# ckap4 (Cytoskeleton-associated protein 4), Danio rerio

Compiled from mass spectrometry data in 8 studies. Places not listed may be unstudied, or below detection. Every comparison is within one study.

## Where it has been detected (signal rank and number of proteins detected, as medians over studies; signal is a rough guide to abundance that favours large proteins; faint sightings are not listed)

- embryo	#650 of 4600 (2 studies, 430 to 870)
- larva	#1300 of 6000 (1 study)
- eye	#1300 of 2700 (1 study)
- endothelial cells	#1300 of 2000 (1 study)
- sperm	#2500 of 4700 (1 study)
- PAC2 cells	#3100 of 6400 (1 study)
- liver	#3500 of 5200 (1 study)

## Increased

- zebrafish PAC2 embryonic cell line cultured cells | day 28 (late stationary phase) vs day 4 (early exponential phase) | 2.7x (n=3)
- zebrafish PAC2 embryonic cell line cultured cells | day 18 (early stationary phase) vs day 7 (mid-exponential phase) | 1.6x (n=3)